Title: PP_1927 (NADPH-dependent FMN reductase ArsH), Pseudomonas putida

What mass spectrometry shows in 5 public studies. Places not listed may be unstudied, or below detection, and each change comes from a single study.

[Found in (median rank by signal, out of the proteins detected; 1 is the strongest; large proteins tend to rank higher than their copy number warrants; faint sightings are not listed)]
  cultured cells | no. 1800 of 2600 (3 studies, 1400 to 2000)

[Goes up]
  48 h vs 8 h in deepwell plates, in Pseudomonas putida KT2440 engineered strain 2595: 1.9-fold (n=3)

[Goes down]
  p-coumarate added to D-alanine and L-malate vs D-alanine and L-malate alone, in engineered Pseudomonas putida KT2440 strain grown in M9 minimal medium: 3-fold (n=3)
  isoprenol vs no isoprenol, in Pseudomonas putida KT2440 strain HGL0496 cultured in M9 glucose medium: 2.9-fold (n=3)
  50 uM PQQ vs DMSO, start-phase culture, in Pseudomonas putida KT2440 cells: 1.8-fold (n=4)